== Proteins secreted into culture medium by Rathayibacter iranicus ==

Rathayibacter iranicus is a plant-pathogenic actinomycete that anguinid nematodes carry to the developing seedheads of grasses and cereals. Its interactions with the nematode cuticle and the plant host are thought to rely on secreted and surface-associated proteins. Proteins released into the medium by cultured bacteria were identified by multidimensional (MudPIT) LC-MS/MS and ranked by spectral counts.

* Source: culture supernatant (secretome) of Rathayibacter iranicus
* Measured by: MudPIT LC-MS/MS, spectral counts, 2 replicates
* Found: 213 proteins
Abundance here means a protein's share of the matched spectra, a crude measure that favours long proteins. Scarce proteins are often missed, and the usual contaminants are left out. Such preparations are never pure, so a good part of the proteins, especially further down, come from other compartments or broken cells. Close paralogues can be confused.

Rank,Id,Name,Amount (ppm),Found in
1,WP_104265562.1,DUF1906 domain-containing protein,70000,2/2
2,WP_104264365.1,hypothetical protein,55000,2/2
3,WP_104266108.1,hypothetical protein,34000,2/2
4,WP_104265611.1,hypothetical protein,26000,2/2
5,WP_104266170.1,hypothetical protein,24000,2/2
6,WP_104354310.1,cell wall-binding repeat-containing protein,21000,2/2
7,WP_104265127.1,serine protease,18000,2/2
8,WP_104264937.1,M23 family metallopeptidase,18000,2/2
9,WP_104266006.1,bifunctional metallophosphatase/5'-nucleotidase,18000,2/2
10,WP_104265681.1,gamma-glutamyltransferase,17000,2/2
11,WP_104263665.1,alpha/beta hydrolase,16000,2/2
12,WP_104266384.1,carbohydrate ABC transporter substrate-binding protein,16000,2/2
13,WP_104264326.1,ABC transporter substrate-binding protein,16000,2/2
14,WP_104264556.1,peptide ABC transporter substrate-binding protein,16000,2/2
15,WP_104266247.1,M23 family metallopeptidase,15000,2/2
16,WP_104264333.1,peptidase M75 family protein,14000,2/2
17,WP_104265479.1,hypothetical protein,14000,1/2
18,WP_104265171.1,branched-chain amino acid ABC transporter substrate-binding protein,14000,2/2
19,WP_119854494.1,hypothetical protein,14000,2/2
20,WP_104264357.1,hypothetical protein,14000,2/2
21,WP_104266426.1,sugar ABC transporter substrate-binding protein,14000,2/2
22,WP_104265529.1,hypothetical protein,14000,2/2
23,WP_104266364.1,hypothetical protein,14000,2/2
24,WP_104264045.1,DUF2092 domain-containing protein,14000,2/2
25,WP_104265045.1,hypothetical protein,13000,2/2
26,WP_104265855.1,hypothetical protein,12000,2/2
27,WP_104265017.1,hypothetical protein,12000,2/2
28,WP_104354341.1,,10000,1/2
29,WP_104265138.1,type VII secretion protein EsaA,10000,1/2
30,WP_104265051.1,hypothetical protein,9100,2/2
31,WP_109714830.1,DUF3238 domain-containing protein,8800,2/2
32,WP_104265367.1,hypothetical protein,8500,2/2
33,WP_104265991.1,DsbA family protein,8300,2/2
34,WP_104265371.1,ferritin-like domain-containing protein,8200,2/2
35,WP_104354284.1,,8100,1/2
36,WP_104265867.1,hypothetical protein,8100,2/2
37,WP_104264105.1,penicillin-binding protein 2,8000,2/2
38,WP_104265114.1,hypothetical protein,7600,2/2
39,WP_104265289.1,D-alanyl-D-alanine carboxypeptidase family protein,7300,2/2
40,WP_104265638.1,hypothetical protein,7300,2/2
41,WP_104266443.1,PASTA domain-containing protein,6900,2/2
42,WP_104265647.1,ABC transporter substrate-binding protein,6900,2/2
43,WP_104264992.1,BMP family ABC transporter substrate-binding protein,6900,2/2
44,WP_104263821.1,CHAP domain-containing protein,6900,2/2
45,WP_104265671.1,hypothetical protein,6700,2/2
46,WP_104265866.1,hypothetical protein,6600,2/2
47,WP_104265102.1,phosphate ABC transporter substrate-binding protein PstS,6300,2/2
48,WP_104264496.1,PASTA domain-containing protein,6200,2/2
49,WP_104266277.1,hypothetical protein,6200,2/2
50,WP_104263824.1,PDZ domain-containing protein,6100,2/2
51,WP_104264986.1,LytR family transcriptional regulator,5900,2/2
52,WP_109714908.1,hypothetical protein,5900,2/2
53,WP_104263932.1,hypothetical protein,5900,2/2
54,WP_104263887.1,hypothetical protein,5700,2/2
55,WP_104264656.1,lytic transglycosylase domain-containing protein,5700,2/2
56,WP_104265324.1,SGNH/GDSL hydrolase family protein,5500,2/2
57,WP_104264581.1,hypothetical protein,5500,1/2
58,WP_104266449.1,ABC transporter permease subunit,5400,2/2
59,WP_104264114.1,cytochrome c oxidase subunit II,5400,2/2
60,WP_104264694.1,cell wall-binding repeat-containing protein,5200,2/2
61,WP_104265793.1,sugar ABC transporter substrate-binding protein,5000,2/2
62,WP_104354075.1,glutamate ABC transporter substrate-binding protein,4900,2/2
63,WP_104266198.1,hypothetical protein,4900,2/2
64,WP_104264039.1,hypothetical protein,4800,2/2
65,WP_109714877.1,acyltransferase,4700,2/2
66,WP_104265345.1,DUF1775 domain-containing protein,4500,2/2
67,WP_104266213.1,DUF11 domain-containing protein,4400,2/2
68,WP_104263817.1,hypothetical protein,4200,2/2
69,WP_104264504.1,ABC transporter substrate-binding protein,4000,2/2
70,WP_104265004.1,hypothetical protein,4000,2/2
71,WP_104265347.1,,4000,2/2
72,WP_104264526.1,hypothetical protein,3900,2/2
73,WP_104265874.1,peptidoglycan-binding protein,3800,2/2
74,WP_104266026.1,FAD-binding protein,3800,2/2
75,WP_104266266.1,PASTA domain-containing protein,3800,2/2
76,WP_104264332.1,deferrochelatase/peroxidase EfeB,3700,2/2
77,WP_104265563.1,hypothetical protein,3600,2/2
78,WP_104266125.1,ABC transporter substrate-binding protein,3500,2/2
79,WP_104354266.1,hypothetical protein,3500,2/2
80,WP_109714829.1,LPXTG cell wall anchor domain-containing protein,3400,2/2
81,WP_104265721.1,hypothetical protein,3300,2/2
82,WP_104265124.1,sigma-70 family RNA polymerase sigma factor,3300,2/2
83,WP_104263692.1,M20/M25/M40 family metallo-hydrolase,3300,2/2
84,WP_104264823.1,peptidylprolyl isomerase,3300,2/2
85,WP_104264386.1,spermidine/putrescine ABC transporter substrate-binding protein,3200,2/2
86,WP_104265873.1,hypothetical protein,3100,2/2
87,WP_104264661.1,hypothetical protein,3000,2/2
88,WP_104264155.1,endolytic transglycosylase MltG,3000,2/2
89,WP_104265783.1,penicillin-binding protein 2,3000,2/2
90,WP_104264331.1,hypothetical protein,3000,2/2
91,WP_104264457.1,sugar ABC transporter substrate-binding protein,2900,2/2
92,WP_104265378.1,amino acid ABC transporter substrate-binding protein,2800,2/2
93,WP_104265896.1,aliphatic sulfonate ABC transporter substrate-binding protein,2800,2/2
94,WP_104354365.1,methionine ABC transporter substrate-binding protein,2700,2/2
95,WP_104264904.1,hypothetical protein,2600,2/2
96,WP_104263786.1,ABC transporter substrate-binding protein,2600,2/2
97,WP_104264687.1,acyltransferase,2600,2/2
98,WP_104265334.1,glutamate ABC transporter substrate-binding protein,2600,2/2
99,WP_104354387.1,hypothetical protein,2500,2/2
100,WP_104265782.1,serine/threonine protein kinase,2500,2/2
101,WP_104265193.1,branched-chain amino acid ABC transporter permease,2300,2/2
102,WP_104266455.1,extracellular solute-binding protein,2200,2/2
103,WP_104265266.1,hypothetical protein,2100,2/2
104,WP_104354268.1,META domain-containing protein,2100,2/2
105,WP_104265677.1,hypothetical protein,2000,2/2
106,WP_104265798.1,class E sortase,2000,2/2
107,WP_104265085.1,NlpC/P60 family protein,1900,2/2
108,WP_104265978.1,,1900,2/2
109,WP_104265539.1,hypothetical protein,1900,2/2
110,WP_104265839.1,DUF839 domain-containing protein,1800,2/2
111,WP_104264882.1,type I glyceraldehyde-3-phosphate dehydrogenase,1700,2/2
112,WP_104266073.1,iron-siderophore ABC transporter substrate-binding protein,1700,2/2
113,WP_104264393.1,peptidylprolyl isomerase,1700,2/2
114,WP_104265304.1,TPM domain-containing protein,1600,2/2
115,WP_104264915.1,hypothetical protein,1600,2/2
116,WP_104354417.1,hypothetical protein,1600,2/2
117,WP_104266168.1,neutral zinc metallopeptidase,1600,2/2
118,WP_104266287.1,TlpA family protein disulfide reductase,1600,2/2
119,WP_104265353.1,gamma subclass chorismate mutase AroQ,1500,2/2
120,WP_104265016.1,hypothetical protein,1500,2/2
121,WP_104354063.1,PASTA domain-containing protein,1500,2/2
122,WP_104263964.1,UPF0182 family protein,1400,2/2
123,WP_104354391.1,YhgE/Pip domain-containing protein,1400,2/2
124,WP_104264477.1,DUF3515 family protein,1400,2/2
125,WP_104265664.1,extracellular solute-binding protein,1300,2/2
126,WP_104265518.1,ABC transporter substrate-binding protein,1300,2/2
127,WP_104264280.1,FMN-binding protein,1300,2/2
128,WP_109714856.1,DNA modification methylase,1200,2/2
129,WP_104354248.1,glycoside hydrolase 68 family protein,1200,2/2
130,WP_104263710.1,oxidoreductase,1200,2/2
131,WP_109714833.1,hypothetical protein,1100,2/2
132,WP_104265912.1,DUF4012 domain-containing protein,1100,2/2
133,WP_104265586.1,CHAP domain-containing protein,1100,2/2
134,WP_104263855.1,hypothetical protein,1100,2/2
135,WP_104354042.1,M23 family metallopeptidase,1100,2/2
136,WP_104354306.1,CRTAC1 family protein,1100,2/2
137,WP_104263730.1,extracellular solute-binding protein,1000,2/2
138,WP_104265886.1,hypothetical protein,970,2/2
139,WP_104264150.1,peptidylprolyl isomerase,960,2/2
140,WP_104265871.1,hypothetical protein,960,2/2
141,WP_104265865.1,hypothetical protein,880,2/2
142,WP_104264083.1,Stk1 family PASTA domain-containing Ser/Thr kinase,860,2/2
143,WP_104264224.1,hypothetical protein,810,1/2
144,WP_104265307.1,hypothetical protein,800,2/2
145,WP_104265634.1,hypothetical protein,790,2/2
146,WP_104265942.1,DUF3618 domain-containing protein,780,2/2
147,WP_104263666.1,D-alanyl-D-alanine carboxypeptidase/D-alanyl-D-alanine-endopeptidase,760,2/2
148,WP_104265524.1,hypothetical protein,750,2/2
149,WP_104266041.1,hypothetical protein,720,2/2
150,WP_104266419.1,LytR family transcriptional regulator,700,2/2
151,CAS1_BOVIN,,660,2/2
152,WP_104265955.1,hypothetical protein,660,2/2
153,WP_104264201.1,DUF2599 domain-containing protein,630,2/2
154,WP_104265485.1,hypothetical protein,600,2/2
155,WP_104264934.1,M23 family metallopeptidase,580,2/2
156,WP_104264700.1,aminopeptidase N,480,1/2
157,WP_104265148.1,succinate--CoA ligase subunit alpha,480,2/2
158,WP_104263669.1,hypothetical protein,470,1/2
159,WP_104354380.1,hypothetical protein,440,2/2
160,WP_104264952.1,hypothetical protein,440,1/2
161,WP_109714836.1,META domain-containing protein,430,2/2
162,WP_104264482.1,DUF2382 domain-containing protein,430,2/2
163,WP_104263814.1,PDZ domain-containing protein,430,2/2
164,WP_104265075.1,hypothetical protein,410,2/2
165,WP_104265925.1,bifunctional metallophosphatase/5'-nucleotidase,410,1/2
166,WP_104265149.1,ADP-forming succinate--CoA ligase subunit beta,410,2/2
167,WP_104265130.1,NADP-dependent isocitrate dehydrogenase,400,2/2
168,WP_104265691.1,M23 family metallopeptidase,390,2/2
169,WP_097167691.1,co-chaperone GroES,380,2/2
170,WP_104264880.1,triose-phosphate isomerase,380,2/2
171,WP_109714874.1,transglutaminase domain-containing protein,370,2/2
172,WP_104264048.1,hypothetical protein,370,2/2
173,WP_104266315.1,hypothetical protein,360,1/2
174,WP_104266176.1,YhgE/Pip domain-containing protein,320,2/2
175,WP_104265737.1,LacI family transcriptional regulator,320,1/2
176,WP_104354085.1,hypothetical protein,320,2/2
177,WP_104265730.1,peptidoglycan-binding protein,310,2/2
178,WP_104265614.1,hypothetical protein,310,2/2
179,WP_104263856.1,hypothetical protein,280,2/2
180,WP_104264890.1,DUF885 domain-containing protein,280,2/2
181,WP_104265799.1,Stk1 family PASTA domain-containing Ser/Thr kinase,280,2/2
182,WP_104264883.1,superoxide dismutase,260,2/2
183,WP_104265940.1,hypothetical protein,240,2/2
184,WP_104263774.1,phosphopyruvate hydratase,240,2/2
185,WP_104266037.1,hypothetical protein,240,2/2
186,WP_104265144.1,type VII secretion protein EssB,230,2/2
187,WP_104265265.1,hypothetical protein,230,1/2
188,WP_104265288.1,CHAP domain-containing protein,220,2/2
189,WP_104265755.1,thioredoxin,220,2/2
190,WP_104264392.1,4-aminobutyrate--2-oxoglutarate transaminase,210,1/2
191,WP_104265352.1,efflux RND transporter permease subunit,200,2/2
192,WP_104264842.1,D-alanyl-D-alanine carboxypeptidase,190,2/2
193,WP_104265568.1,sugar phosphate isomerase/epimerase,170,2/2
194,WP_104264719.1,hypothetical protein,170,2/2
195,WP_104265870.1,hypothetical protein,160,1/2
196,WP_104266085.1,hypothetical protein,160,1/2
197,WP_104264087.1,hypothetical protein,160,2/2
198,WP_104354065.1,hypothetical protein,150,2/2
199,WP_104263794.1,NAD(P)/FAD-dependent oxidoreductase,140,1/2
200,WP_104264873.1,transaldolase,140,1/2
201,WP_104266138.1,hypothetical protein,130,2/2
202,WP_104266403.1,hypothetical protein,120,1/2
203,WP_104265899.1,dihydrolipoyl dehydrogenase,120,1/2
204,WP_104266342.1,pyridoxal phosphate-dependent aminotransferase,120,1/2
205,WP_104265206.1,mannitol-1-phosphate 5-dehydrogenase,120,1/2
206,WP_104265192.1,signal peptidase I,92,1/2
207,WP_104265066.1,chaperonin GroEL,92,1/2
208,WP_104265382.1,alpha-D-glucose phosphate-specific phosphoglucomutase,92,1/2
209,WP_104264113.1,iron-sulfur cluster insertion protein ErpA,82,2/2
210,WP_104265973.1,catalase,76,2/2
211,WP_104264175.1,methionine adenosyltransferase,69,1/2
212,WP_104265123.1,serine hydroxymethyltransferase,69,1/2
213,WP_104266267.1,cysteine synthase A,69,1/2

Many of the most abundant proteins have no assigned function. Those that do are largely cell-wall enzymes (M23 metallopeptidases, a CHAP-domain protein, penicillin-binding and D-alanyl-D-alanine carboxypeptidase proteins), a serine protease and substrate-binding proteins of ABC transporters, which in Gram-positive bacteria are often shed lipoproteins. A type VII secretion component (EsaA) is also present, while the cytoplasmic chaperonin GroEL is detected at a very low share. Values are each protein's share of total spectral counts, not absolute amounts.